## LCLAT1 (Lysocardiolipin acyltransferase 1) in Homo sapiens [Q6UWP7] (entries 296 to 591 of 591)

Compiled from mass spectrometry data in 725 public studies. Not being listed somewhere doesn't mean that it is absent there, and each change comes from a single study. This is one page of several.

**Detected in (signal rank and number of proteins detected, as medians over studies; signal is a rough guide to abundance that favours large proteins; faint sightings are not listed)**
SKM-1 cells; rank 3000 of 6000 (1 study)
AGS cells; rank 2900 of 5300 (3 studies, 2600 to 2900)
HMy2.C1R cells; rank 3500 of 7700 (1 study)
subcutaneous adipose tissue; rank 2500 of 3900 (1 study)
synovial membrane; rank 3300 of 7000 (1 study)
breast tumor; rank 3000 of 5800 (2 studies, 2500 to 3500)
IGROV1 cells; rank 2800 of 5200 (1 study)
enteroids; rank 3100 of 6300 (1 study)
TEX cells; rank 3300 of 6800 (1 study)
urothelial tumoroids; rank 2400 of 3800 (1 study)
vertebra bone marrow; rank 2900 of 5400 (1 study)
cardiac endothelial cells; rank 3600 of 8400 (1 study)
peripheral blood mononuclear cells; rank 3100 of 6100 (4 studies, 2400 to 3500)
SK-MEL-2 cells; rank 3200 of 6600 (1 study)
U937 cells; rank 3000 of 5800 (5 studies, 2100 to 3200)
rectal cancer; rank 2500 of 4000 (1 study)
fibroblasts (Homo sapiens with Murine respirovirus); rank 3400 of 7300 (1 study)
bronchial epithelial cells (Homo sapiens with Severe acute respiratory syndrome coronavirus 2); rank 2900 of 5400 (1 study)
giant cell tumor of bone cells; rank 3400 of 7000 (1 study)
aortic endothelial cells; rank 3700 of 8600 (1 study)
pelvis bone marrow; rank 3000 of 5500 (1 study)
diffuse intrinsic pontine glioma cells; rank 2300 of 3300 (1 study)
keratinocytes; rank 2600 of 4100 (4 studies, 2500 to 2800)
myotubes; rank 2800 of 4800 (1 study)
kidney organoids; rank 2600 of 4200 (1 study)
kidney endothelial cells; rank 3700 of 8500 (1 study)
right atrial appendage; rank 2500 of 3900 (1 study)
NCI-H2030 cells; rank 3000 of 5600 (2 studies, 2700 to 3300)
induced pluripotent stem cells; rank 3600 of 7800 (10 studies, middle half 2700 to 3700)
THP-1 cells; rank 3200 of 6100 (8 studies, middle half 2700 to 3600)
Hep3B2.1-7 cells; rank 3300 of 6600 (1 study)
macrophages; rank 2500 of 3900 (1 study)
SW1990 cells; rank 3400 of 7000 (1 study)
embryoid bodies; rank 3500 of 7200 (1 study)
MUTZ-3 cells; rank 2600 of 4200 (1 study)
pericytes (Homo sapiens with Human immunodeficiency virus 1 with Severe acute respiratory syndrome coronavirus 2); rank 3300 of 6500 (1 study)
A375 cells; rank 3300 of 6400 (8 studies, middle half 3100 to 3800)
fibroblasts; rank 3300 of 6800 (5 studies, 1700 to 3700)
WM239A cells; rank 3400 of 7200 (1 study)
HepAD38 cells; rank 2700 of 4400 (1 study)
cancer-associated fibroblasts; rank 3300 of 6700 (2 studies, 2800 to 3900)
VCaP cells; rank 3200 of 6300 (2 studies, 2800 to 3700)
bone marrow mesenchymal stem cells; rank 3400 of 7100 (1 study)
pelvis; rank 3000 of 5400 (1 study)
liver metastasis; rank 3400 of 7000 (1 study)
craniopharyngioma; rank 3000 of 5300 (1 study)
SK-OV-3 cells; rank 2900 of 4800 (3 studies, 2300 to 3200)
stem cell-derived cerebral organoids; rank 3100 of 5600 (1 study)
MM.1S cells; rank 3300 of 6400 (4 studies, 2500 to 5300)
MV4-11 cells; rank 3500 of 7000 (4 studies, 3200 to 3800)
HUVEC; rank 3800 of 8500 (3 studies, 3000 to 3900)
NIH:OVCAR-3 cells; rank 2900 of 4900 (1 study)
vertebra; rank 3100 of 5700 (1 study)
NCI-H292 cells; rank 3200 of 6000 (1 study)
CD4+ CAR-T cells; rank 3000 of 5100 (1 study)
NCI-H929 cells; rank 3800 of 8500 (1 study)
OCI-AML5 cells; rank 3200 of 5900 (1 study)
brain endothelial cells; rank 3800 of 8500 (1 study)
iPSC-derived endothelial cells; rank 3400 of 6700 (1 study)
LNCaP cells; rank 3300 of 6300 (5 studies, 1100 to 3700)
lung endothelial cells; rank 3900 of 8500 (1 study)
SD-1 cells; rank 3200 of 5700 (1 study)
cardiac organoids; rank 3000 of 5100 (2 studies, 2000 to 4100)
Ishikawa cells; rank 3100 of 5400 (2 studies, 2500 to 3600)
22Rv1 cells; rank 3300 of 6000 (5 studies, 2600 to 5000)
SKOV3-IP1 cells; rank 3400 of 6300 (1 study)
sperm; rank 3000 of 5000 (4 studies, 2500 to 3900)
GSC456 glioblastoma stem cells; rank 3600 of 7000 (1 study)
pericytes (Homo sapiens with Severe acute respiratory syndrome coronavirus 2); rank 3400 of 6500 (1 study)
ERα-CALUX cells; rank 2900 of 4700 (1 study)
T cells; rank 3100 of 5300 (2 studies, 2700 to 3500)
MRC-5 cells; rank 3300 of 5900 (1 study)
renal proximal tubular epithelial cells (Homo sapiens with BK polyomavirus); rank 3700 of 7500 (1 study)
QBI-293 cells; rank 3600 of 7000 (1 study)
urothelial cells; rank 3700 of 7500 (1 study)
MEL202 R625G-DEG cells; rank 3800 of 7900 (1 study)
NCI-H660 cells; rank 4200 of 9500 (1 study)
dentate gyrus; rank 3000 of 4900 (1 study)
pancreatic stroma; rank 3200 of 5300 (1 study)
MRC-5 cells (Homo sapiens with Simian adenovirus Y25 with Severe acute respiratory syndrome coronavirus 2); rank 3300 of 5900 (1 study)
UM-UC-3 cells; rank 3100 of 5200 (1 study)
T2 cells; rank 3000 of 4700 (1 study)
HFFF-TERT fibroblasts (Homo sapiens with Human betaherpesvirus 5); rank 3600 of 7000 (2 studies, 3400 to 3900)
iPSC-derived midbrain dopaminergic neurons; rank 3600 of 6800 (2 studies, 2900 to 4300)
prefrontal cortex; rank 4000 of 8500 (1 study)
acute myeloid leukemia cells; rank 2900 of 4300 (1 study)
temporal cortex; rank 2900 of 4300 (1 study)
Burkitt lymphoma tumor; rank 3100 of 4900 (1 study)
OCI-AML2 cells; rank 3400 of 6100 (1 study)
renal proximal tubular epithelial cells; rank 3800 of 7500 (1 study)
KM12L4a cells; rank 3300 of 5600 (1 study)
RC-K8 cells; rank 3900 of 7800 (1 study)
urothelial cells (Homo sapiens with BK polyomavirus); rank 3800 of 7500 (1 study)
KURAMOCHI cells; rank 3200 of 5100 (1 study)
brain organoids (Homo sapiens with Oropouche virus); rank 3200 of 5200 (1 study)
UT-7 cells; rank 3400 of 5900 (1 study)
Jurkat cells; rank 3900 of 7500 (6 studies, 1100 to 4100)
organotypic epidermis; rank 3700 of 6700 (1 study)
glioma stem cells; rank 4200 of 8500 (2 studies, 3800 to 4500)
T47D cells; rank 3600 of 6400 (2 studies, 3500 to 3700)
colon mucosa; rank 3200 of 4900 (1 study)
lung tumor; rank 3700 of 6800 (2 studies, 3600 to 3900)
Ramos cells; rank 3800 of 6800 (1 study)
LS174T cells; rank 3500 of 6000 (1 study)
BT-549 cells; rank 3800 of 7000 (1 study)
HFFF-TERT fibroblasts (Homo sapiens with human cytomegalovirus); rank 3900 of 7300 (1 study)
right atrium; rank 3300 of 5200 (1 study)
liver sinusoidal endothelial cells; rank 3800 of 6800 (1 study)
skull; rank 3300 of 5100 (1 study)
Panc 10.05 cells; rank 3400 of 5500 (1 study)
CD4+CCR6+ T cells; rank 3300 of 5000 (1 study)
kidney tubulointerstitium; rank 3800 of 6800 (1 study)
tumor pericytes; rank 3500 of 5600 (1 study)
cultured breast cell line; rank 3900 of 6900 (1 study)
HLE-B3 cells; rank 3200 of 4600 (1 study)
EOL-1 cells; rank 3600 of 5900 (1 study)
ES-2 cells; rank 3300 of 4800 (1 study)
SK-N-SH cells (Homo sapiens with Severe acute respiratory syndrome coronavirus 2); rank 3200 of 4600 (1 study)
A549-hACE2 cells (Homo sapiens with Severe acute respiratory syndrome coronavirus 2); rank 3900 of 6700 (1 study)
NCI-H1568 cells; rank 4000 of 7200 (1 study)
ovarian tumor; rank 4100 of 7300 (3 studies, 2800 to 4400)
HT-1080 cells; rank 4400 of 8500 (2 studies, 2900 to 5900)
THP-1 macrophages; rank 3800 of 6300 (2 studies, 3300 to 4300)
naive T cells; rank 3500 of 5400 (1 study)
lymphoma cell lines; rank 4500 of 9100 (1 study)
SUM159PT cells; rank 3700 of 6000 (4 studies, 2700 to 4400)
HFFF2 cells (Homo sapiens with Human betaherpesvirus 5); rank 3900 of 6800 (1 study)
NT2-D1 cells; rank 3400 of 5000 (1 study)
articular chondrocytes; rank 4100 of 7200 (1 study)
A549-hACE2 cells; rank 3900 of 6700 (1 study)
ovarian clear cell carcinoma cells; rank 3800 of 6100 (1 study)
memory T cells; rank 3600 of 5500 (1 study)
HFFF2 cells; rank 4000 of 6700 (1 study)
BJ-5ta cells; rank 3900 of 6400 (1 study)
HPNE cells; rank 3400 of 4900 (1 study)
synovial fibroblasts; rank 3800 of 6000 (1 study)
NALM-6 cells; rank 4400 of 8100 (1 study)
cholangiocytes; rank 4200 of 7500 (1 study)
perirhinal cortex; rank 3400 of 4900 (1 study)
intestinal epithelial cell monolayers; rank 3600 of 5500 (1 study)
mesenchymal stem cells; rank 4200 of 7200 (2 studies, 4100 to 4200)
THP-1 macrophages (Homo sapiens with Vaccinia virus); rank 4200 of 7200 (1 study)
cerebral cortex; rank 3700 of 5500 (1 study)
prostate cancer organoids; rank 4200 of 7100 (1 study)
hippocampal graft (Homo sapiens with Mus musculus); rank 4400 of 7600 (1 study)
breast; rank 4300 of 7300 (1 study)
soleus muscle; rank 3800 of 5800 (1 study)
A375R cells; rank 3800 of 5600 (1 study)
cancer cell lines; rank 4200 of 6600 (1 study)
HEL cells; rank 3800 of 5500 (1 study)
JJN-3 cells; rank 4800 of 8400 (1 study)
HUVEC-CS cells; rank 4000 of 5900 (1 study)
tumor; rank 4100 of 6200 (1 study)
MD55A3 cells; rank 4600 of 7700 (1 study)
LNCaP AI cells; rank 4300 of 6700 (1 study)
OPM-2 cells; rank 4800 of 8100 (1 study)
midbrain organoids; rank 4200 of 6300 (1 study)
white matter; rank 4500 of 6900 (1 study)
melanoma; rank 4600 of 7300 (1 study)
Ewing sarcoma cells; rank 4600 of 7300 (1 study)
placenta barrier model; rank 4600 of 7000 (1 study)
HaCaT cells (Homo sapiens with Human alphaherpesvirus 1); rank 4500 of 6600 (1 study)
fibroblasts (Homo sapiens with human cytomegalovirus); rank 4500 of 6600 (1 study)
TIG-3 cells; rank 4600 of 6700 (1 study)
Flp-In 293 cells; rank 4900 of 7700 (1 study)
iPSC-derived retinal pigment epithelium; rank 4900 of 7600 (1 study)
retinal pigment epithelium; rank 4800 of 7100 (1 study)
LP-1 cells; rank 5400 of 8100 (1 study)
lentoid bodies; rank 6000 of 8700 (1 study)

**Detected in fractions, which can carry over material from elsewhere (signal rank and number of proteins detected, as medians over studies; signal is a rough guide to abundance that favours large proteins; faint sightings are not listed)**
ARPE-19 cells, extracellular vesicles; rank 160 of 1700 (1 study)
HEK293T cells, SEC61b-positive ER membrane vesicles; rank 160 of 1700 (1 study)
HEK293T cells, REEP5-positive ER membrane vesicles; rank 360 of 3700 (1 study)
lung adenocarcinoma cell lines, membranes; rank 360 of 2200 (1 study)
SK-N-BE(2)-C cells, plasma membrane; rank 600 of 4900 (1 study)
NB-EBC1 cells, plasma membrane; rank 690 of 5000 (1 study)
T128 cells, cell surface; rank 510 of 2800 (1 study)
Caco-2 cells, membranes; rank 540 of 2600 (1 study)
HEK293 cells, mitochondria; rank 990 of 6900 (3 studies, 770 to 1000)
NLF cells, plasma membrane; rank 830 of 4300 (1 study)
RPMI 8226 cells, cell surface; rank 750 of 3400 (1 study)
SHEP21N cells, membranes; rank 750 of 3200 (1 study)
PNT2 cells, membranes; rank 720 of 3000 (1 study)
neuroblastoma xenograft, plasma membrane; rank 860 of 4300 (1 study)
A549 cells, early endosomes (Homo sapiens with Influenza A virus); rank 1100 of 7400 (1 study)
PC-3 cells, membranes; rank 910 of 4600 (1 study)
AMO-1 cells, cell surface; rank 780 of 3300 (2 studies, 750 to 820)
metastatic melanoma tissue, extracellular vesicles; rank 1200 of 6000 (1 study)
A549 cells, late endosomes (Homo sapiens with Influenza A virus); rank 1300 of 7200 (1 study)
Kelly cells, plasma membrane; rank 920 of 3400 (1 study)
SH-SY5Y cells, plasma membrane; rank 1100 of 4600 (1 study)
IMR-90 cells, insoluble fraction; rank 1500 of 7300 (1 study)
IMR-5 cells, plasma membrane; rank 1200 of 4500 (1 study)
NBL-S cells, plasma membrane; rank 1300 of 4800 (1 study)
NGP cells, plasma membrane; rank 1400 of 5500 (1 study)
SK-N-AS cells, plasma membrane; rank 1300 of 4400 (1 study)
glioblastoma cells, mitochondria-associated membranes; rank 1700 of 7500 (1 study)
HEK293T cells, microsomes; rank 1600 of 6400 (1 study)
IMR-90 cells, soluble fraction; rank 1800 of 7100 (1 study)

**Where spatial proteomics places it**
endoplasmic reticulum; U2OS cells, Flp-In 293 cells, MRC-5 cells, fibroblasts, HFFF2 cells, liver, HEK293 cells, SGBS adipocytes, THP-1 cells, CFBE41o- cells, A549 cells

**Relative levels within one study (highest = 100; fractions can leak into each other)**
biliary tract cancer cell lines 100, pancreas cancer cell lines 62, central nervous system cancer cell lines 60, bone cancer cell lines 58, down to haematopoietic and lymphoid cancer cell lines 37
foreskin fibroblasts 100, embryoid bodies 60, induced pluripotent stem cells 48
HT-29 cells 100, RKO cells 67, induced pluripotent stem cells 55
HL-60 cells 100, PLB-985 cells 44, RS4;11 cells 41, SET-2 cells 35, down to EOL-1 cells 13
SH-4 cells 100, SK-MEL-1 cells 95, SK-MEL-3 cells 66, RPMI-7951 cells 53, down to A375 cells 28
HEK293T cells 100, SK-N-AS cells 91, CAL-33 cells 67, Jurkat cells 39
stromal vascular fraction 100, adipocytes 27
PLC/PRF/5 cells 100, SNU-182 cells 72, HepG2 cells 63, HuH-6 cells 59, down to Hep3B cells 16
A431 cells 100, MCF7 cells 97, NCI-H2030 cells 79, LPS141 cells 78, down to BLM cells 15
PANC-1 cells 100, AsPC-1 cells 91, HPAC cells 78, MIA PaCa-2 cells 65, down to Panc 10.05 cells 51
PLC/PRF/5 cells 100, SNU-182 cells 72, HepG2 cells 63, Huh-6 cells 59, down to Hep3B cells 16
NOMO-1 cells 100, K562 cells 71, MOLM-16 cells 47
fractions of HEK293T cells: REEP5-positive ER membrane vesicles 100, microsomes 16, whole 11
fractions of HEK293T cells: SEC61b-positive ER membrane vesicles 100, microsomes 20, whole 12
fractions of MDA-MB-231 cells: large extracellular vesicles 100, motile vesicles 98, blebbisomes 97, small extracellular vesicles 7

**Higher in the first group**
human ASC/TERT1 adipose-derived mesenchymal stem cells carrying an empty vector; osteogenic induction for 14 days vs growth medium (day 0), mock control cells: 2.4× (n=3)
extracellular vesicles isolated from the interstitium of human colon tissue; colon tumour vs non-tumour mucosa: 1.6× (n=10)
cultured human cells (FamB set); Torin plus ATR inhibitor vs Torin alone: 1.5× (n=4)
pan-cytokeratin-positive keratinocytes laser-microdissected from FFPE skin biopsies of people; toxic epidermal necrolysis vs healthy skin: 1.6× (n=5)
human HCC827 lung adenocarcinoma cells; gefitinib-resistant HCC827/GR vs parental HCC827: 2.2× (n=3)
3D spheroids of primary human hepatocytes; serum-free substitute vs fetal bovine serum at seeding, 2 weeks culture: quantified only in Serum-free week 2 (n=4)
human HMC3 microglial cells; narciclasine (24 h) vs DMSO: 1.5× (n=3)
human HMC3 microglial cells; Torin2 (24 h) vs DMSO: 1.6× (n=3)
human HT-1080 cells; PSTK knockout vs wild type, both treated with BSO: 1.5× (n=5)
human Huh7 hepatoma cells; MERS-CoV infection (24 h) vs mock: 1.4× (n=3)
human hiPSC-derived Ngn2-induced neurons vs human hiPSCs; Ngn2-induced neurons (18 days) vs hiPSCs: 1.8× (n=2)
human H9 embryonic stem cell-derived induced neurons at day 20 of differentiation; ATG12 knockout vs wild type: 1.4× (n=4)
human iPSC-derived cardiomyocytes; day 60 vs day 5 of maturation, wild type: 6× (n=3)
human KOLF2.1J iPSCs differentiated into neurons in culture; day 28 of neuronal differentiation vs undifferentiated iPSCs: 1.6× (n=5)
human Ff-I01 iPSCs differentiated into hepatocyte-like cells in 2D culture; day 4 of differentiation vs day 0 iPSCs: 2.2× (n=2)
human Ff-I01 iPSCs differentiated into hepatocyte-like cells in 2D culture; day 7 of differentiation vs day 0 iPSCs: 2.6× (n=3)
human Ff-I01 iPSCs differentiated into hepatocyte-like cells in 2D culture; day 9 of differentiation vs day 0 iPSCs: 1.9× (n=3)
human Ff-I01 iPSCs differentiated into hepatocyte-like cells in 2D culture; day 11 of differentiation vs day 0 iPSCs: 1.9× (n=3); this study has 3 more such comparisons
human jejunal enteroids derived from adult stem cells; basal-out suspension culture vs Matrigel culture, both in differentiation medium for 6 days: 1.5× (n=4)
human jejunal enteroids derived from adult stem cells; apical-out suspension culture vs Matrigel culture, both in differentiation medium for 6 days: 1.6× (n=4)
human KGN granulosa tumor cells; PUM2 siRNA vs non-targeting siRNA: 1.6× (n=3)
human MDA-MB-231 triple-negative breast cancer cells; cisplatin-resistant vs cisplatin-sensitive: 1.7× (n=3)
human MDA-MB-231 triple-negative breast cancer cells; cisplatin-resistant vs cisplatin-sensitive: 2.2× (n=3)
human OMM2.5 uveal melanoma cells expressing Cas9 with a doxycycline-inducible CDS2 sgRNA; doxycycline-induced CDS2 knockout vs DMSO vehicle: 1.3× (n=3)
human PaTu-8902 pancreatic cancer cells; 500 nM brequinar (7 days) vs DMSO: 1.4× (n=3)
human PaTu-8902 pancreatic cancer cells; 5 uM brequinar (7 days) vs DMSO: 1.6× (n=3)
human PC3 prostate cancer cells vs human RWPE-1 benign prostate epithelial cells; PC3 prostate cancer cells vs benign RWPE-1 cells, both in MEM: 2.3× (n=3)
human SUM159 breast cancer cells; MZ1-resistant vs parental: 1.5× (n=4)

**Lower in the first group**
human 143B osteosarcoma cells; ZDHHC9 knockdown vs control shRNA: 1.6× (n=3)
human acute myeloid leukaemia cells; TGS1 knockdown vs control shRNA: 1.7× (n=3)
primary human brain astrocytes cultured from healthy cortical tissue; SARS-CoV-2 infection vs mock: 1.5× (n=3)
primary human brain astrocytes cultured from healthy cortical tissue; HIV-1 and SARS-CoV-2 co-infection vs mock: 1.6× (n=3)
cultured human cells (FamC set); Torin vs DMSO: 1.4× (n=4)
cultured human cells (FamB set); Torin vs DMSO: 1.4× (n=4)
human neocortex-derived neuroepithelial stem cell cultures; 60 days of differentiation vs undifferentiated stem cells: 1.8× (n=3)
human neocortex-derived neuroepithelial stem cell cultures; 120 days of differentiation vs undifferentiated stem cells: 3.9× (n=2)
human HEK293T cells; abasic-modified miR-34a vs negative control siRNA: 1.3× (n=5)
human H9 embryonic stem cell-derived induced neurons at day 12 of differentiation; FAM134C-GFP rescue vs double knockout without rescue: 1.4× (n=3)
human induced pluripotent stem cells 201B7 vs human dermal fibroblasts HDF1388 in culture; iPSC 201B7 vs parental dermal fibroblasts: 2.6× (n=3)
human JeKo-1 mantle cell lymphoma cells with CRISPR activation; RNF19B activation vs non-targeting control, both after CTL019 CAR-T cells: 1.7× (n=3)
human K029A melanoma cells; chronic BRAF-inhibitor resistant vs parental, both DMSO-treated: 1.9× (n=3)
kidney organoids differentiated from human induced pluripotent stem cells; day 34 vs day 22 of differentiation: 1.8× (n=3)
human MCF7 breast cancer cells; long-term estrogen-deprived (LTED) vs parental, both serum-starved and unstimulated: 1.5× (n=3)
human MCF7 breast cancer cells; long-term estrogen-deprived (LTED) cells in their own estrogen-free medium vs parental cells in normal medium: 1.5× (n=3)
human SKOV3-IP1 ovarian cancer cells; 500 nM decitabine vs untreated: 2.6× (n=3)
PMA-differentiated human THP-1 macrophages vs human THP-1 cells; PMA-differentiated M0 macrophages vs undifferentiated THP-1 monocytes: 1.5× (n=3)
chromatin fraction of human U2OS cells; H2O2 (20 min) vs untreated: 1.9× (n=4)
chromatin fraction of human U2OS cells; H2O2 (60 min) vs untreated: 1.7× (n=4)

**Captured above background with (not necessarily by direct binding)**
anti-HA pull-downs of ER-enriched post-mitochondrial fractions from human A549 cells; calnexin-HA pull-down vs untagged-cell pull-down, mock-infected: 10× (n=6)
streptavidin pull-downs from human cultured cells expressing BirA*-Flag fusions; PHB2-BirA*-Flag pull-down vs BirA*-Flag alone: 3.2× (n=3)
neutravidin pull-downs of clicked probe-labeled proteins from human epithelial cancer cells; x-alk-IAA probe with UV vs without UV: 3.2× (n=4)
streptavidin pull-downs of BioID-labelled proteins from human Flp-In T-REx 293 cells; UXT BioID vs EGFP BioID, with FBS: 2.4× (n=3)
streptavidin pull-downs of BioID-labelled proteins from human Flp-In T-REx 293 cells; UXT BioID vs EGFP BioID, starvation: 2.2× (n=3)
GFP-Trap pull-downs from human HEK-293 T-REx Flp-In cells; GFP-METTL9 pull-down vs GFP alone: quantified only in GFP-METTL9 (n=3)
Strep-Tactin pull-downs from human HEK293 Jump-In cells expressing Strep-HA tagged bait; SLC6A8 wild-type pull-down vs GFP alone: quantified only in SLC6A8 WT (n=2)
GFP-Trap pull-downs from human HEK293T cells transiently expressing split-Venus constructs; ARL6IP1 homodimer (V1-ARL6IP1/V2-ARL6IP1) pull-down vs Venus control: 3.3× (n=3)
GFP-Trap pull-downs from human HEK293T cells transiently expressing split-Venus constructs; ARL6IP1-FAM134B heterodimer (V1-ARL6IP1/V2-FAM134B) pull-down vs Venus control: 5.9× (n=3)
anti-GFP BiCAP pull-downs from human HEK293T cells co-expressing V1 and V2 constructs; FAM134B BiCAP pull-down vs control vector pull-down: 9.8× (n=3)
anti-GFP BiCAP pull-downs from human HEK293T cells co-expressing V1 and V2 constructs; FAM134B BiCAP pull-down vs control vector pull-down, both with Torin 1: 14× (n=3)
anti-FLAG pull-downs from human HEK293T cells co-expressing PLD3 and FICD; PLD3-FLAG pull-down vs untagged PLD3 control: 11× (n=3)
streptavidin pull-downs of biotinylated proteins from human HEK293 T-REx cells expressing miniTurboID-V5; PRICKLE2 miniTurboID vs miniTurboID alone: 3.8× (n=5)
GFP-Trap pull-downs from lentivirally transduced human HUVECs; mEGFP-SEC22B pull-down vs mEGFP alone pull-down: 9× (n=3)
anti-GFP pull-downs from human MCF-7 cells overexpressing GFP-tagged proteins vs anti-GFP pull-downs from human MCF-7 cells overexpressing GFP; GFP-TSPN6 pull-down vs GFP alone: quantified only in GFP-TSPN6 (n=4)
streptavidin pull-downs from human cells with doxycycline-induced NRAS Q61R expression after 14 days of senescence induction; 673A-Ald probe pull-down vs DMSO no-probe control: 3.7× (n=4)
BioID proximity-labelled proteins from human T-REx HEK293 cells; NS4A BioID vs negative control: 7.6× (n=4)
anti-GFP pull-downs from human U2OS cells; GFP-FAM134B pull-down vs GFP alone: 3.9× (n=3)

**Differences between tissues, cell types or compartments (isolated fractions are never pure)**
Homo sapiens; primary adipocytes vs stromal vascular fraction: 3.4× lower (n=7)
Homo sapiens CD4+ T cells; membrane/organelle fraction vs cytosol, resting cells: 3.8× higher (n=3)
cortical brain tissue of healthy adult humans; isolated cerebral vessels vs bulk cortical tissue: 8.9× higher (n=4)
Homo sapiens; fibroblasts vs iPSCs: 2.1× higher (n=3)
Homo sapiens; foreskin fibroblasts vs H9 embryonic stem cells: 1.5× higher (n=3)
Homo sapiens; HCT116 vs HCT15 cells, both with BSA vehicle: 1.6× lower (n=6)
Homo sapiens HEK293F cells; nuclear fraction vs cytoplasmic fraction: quantified only in cytoplasm input (n=4)
human HEK293T cells expressing cleavable epitope-tagged REEP5; microsomes vs cell lysate: 1.4× higher (n=3)
human HEK293T cells expressing cleavable epitope-tagged SEC61b; microsomes vs cell lysate: 1.5× higher (n=3)
Homo sapiens; HepG2 cells vs PH5CH hepatocytes: 2.1× higher (n=3)
Homo sapiens; HT-29 cells vs iPSCs: 1.8× higher (n=3)
Homo sapiens; HUVECs vs iPSCs: 1.8× lower (n=3)
Homo sapiens; hiPS cells vs HEK293 cells, both carrying inducible KRAB-dCas9: 3.2× lower (n=3)
Homo sapiens; KURAMOCHI vs OVSAHO cells: 1.5× lower (n=6)
extracellular vesicles from human MDA-MB-231 breast cancer cells; MoVes vs small EVs: 14× higher (n=3)

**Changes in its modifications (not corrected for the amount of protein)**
K221 acetylation (Q6UWP7): human JJN3 multiple myeloma cells; KANSL2 knockout vs wild type: 1.6× lower (n=4)